== MPK16 Mitogen-activated protein kinase 16 in Arabidopsis thaliana ==

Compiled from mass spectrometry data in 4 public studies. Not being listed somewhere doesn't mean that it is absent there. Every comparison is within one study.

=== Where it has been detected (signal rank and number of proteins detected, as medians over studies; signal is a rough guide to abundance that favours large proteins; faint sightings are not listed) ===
- cell suspension culture [no. 2300 of 4800 (1 study)]
- seedling [no. 3300 of 6300 (2 studies, 3000 to 3600)]

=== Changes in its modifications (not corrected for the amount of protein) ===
- T180 phosphorylation (Q8W4J2): phosphate vs phosphate-starved, in Arabidopsis thaliana suspension cell cultures: 6.3-fold higher (n=4)